Title: 5-Hydroxypentanoic acid

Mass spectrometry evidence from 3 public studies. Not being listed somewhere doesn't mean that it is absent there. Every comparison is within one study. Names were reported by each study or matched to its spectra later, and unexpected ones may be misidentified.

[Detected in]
• blood serum (Homo sapiens) — 1 study
• IMR-90 cells (Homo sapiens) — 1 study
• cultured cells (Trypanosoma brucei brucei) — 1 study